# Bos taurus STX1A (Syntaxin-1A)

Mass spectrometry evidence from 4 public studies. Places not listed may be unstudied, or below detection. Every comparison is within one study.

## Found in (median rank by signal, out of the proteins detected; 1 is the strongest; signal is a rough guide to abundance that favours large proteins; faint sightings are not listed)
cerebral cortex  no. 180 of 1200 (1 study)
arcuate nucleus  no. 2000 of 4300 (1 study)
anterior pituitary  no. 2300 of 3800 (1 study)

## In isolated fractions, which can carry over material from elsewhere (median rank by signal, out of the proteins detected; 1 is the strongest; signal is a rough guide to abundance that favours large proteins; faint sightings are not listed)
rod outer segments, membranes  no. 140 of 2900 (1 study)